## Arabidopsis thaliana Intermediate cleaving peptidase 55, mitochondrial (ICP55)

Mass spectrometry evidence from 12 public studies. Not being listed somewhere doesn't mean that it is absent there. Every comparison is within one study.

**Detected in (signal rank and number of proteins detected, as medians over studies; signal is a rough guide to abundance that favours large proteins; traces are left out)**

- embryo [#910 of 1900 (1 study)]
- cell suspension culture [#2400 of 4800 (1 study)]
- root [#3200 of 7600 (3 studies, 2100 to 4100)]
- seedling [#3400 of 5400 (4 studies, 2900 to 3600)]

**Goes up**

- ciaf1-1 mutant vs wild type Col-0, in leaves of mature rosette of Arabidopsis thaliana: 1.3× (n=2)
- lon1-1 mutant vs wild type Col-0, in 8-day-old dark-grown seedlings of Arabidopsis thaliana: 3.1× (n=3)
- nitrogen starvation vs control with nitrogen, in Arabidopsis thaliana Col-0 plants: 1.6× (n=4)
- nitrogen starvation vs control with nitrogen, in atg5 knockout, in Arabidopsis thaliana plants: 1.9× (n=4)
- nitrogen starvation vs control with nitrogen, in atg7 knockout, in Arabidopsis thaliana plants: 1.8× (n=4)
- nitrogen starvation vs control with nitrogen, in atg8 nine-gene mutant, in Arabidopsis thaliana plants: 1.6× (n=4)

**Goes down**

- 10 mM KNO3 vs 1 mM KNO3, in anac mutant, in roots of 11-day-old Arabidopsis thaliana seedlings: 1.9× (n=3)
- carbon starvation vs control with carbon, in atg7 knockout, in Arabidopsis thaliana plants: 1.7× (n=4)
- carbon starvation vs control with carbon, in atg8 nine-gene mutant, in Arabidopsis thaliana plants: 2.1× (n=4)

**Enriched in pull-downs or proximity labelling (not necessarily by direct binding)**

- MTF BirA mitochondrial pull-down vs wild-type control pull-down, in streptavidin pull-downs of mitochondria from Arabidopsis thaliana root cell cultures: 2.3× (n=3)